## PS 18:0_18:0

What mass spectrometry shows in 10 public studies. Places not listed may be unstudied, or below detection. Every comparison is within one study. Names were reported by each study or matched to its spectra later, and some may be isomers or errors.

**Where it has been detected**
  MDA-MB-231 cells (Homo sapiens)	1 study
  A375 cells (Homo sapiens)	1 study
  hippocampus (Homo sapiens)	1 study
  blood (Homo sapiens)	1 study
  RCC4 cells (Homo sapiens)	1 study
  bone marrow-derived macrophages (Mus musculus)	1 study
  CD8+ T cells (Mus musculus)	1 study
  spleen (Myotis lucifugus)	1 study
  spleen (Myotis lucifugus with Pseudogymnoascus destructans)	1 study
  white adipose tissue (Myotis lucifugus)	1 study

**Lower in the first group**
  LPS plus IFNγ vs untreated — bone marrow-derived macrophages from mice — 1.7x (n=4)
  G6pd knockout vs G6pd control — activated splenic naive CD8+ T cells from male C57BL/6J mice, cultured with anti-CD3, anti-CD28 and IL-2 for 24 h — 6.2x (n=3)
  carboplatin-resistant vs parental — human OVCAR-5 cells — 3.6x (n=3)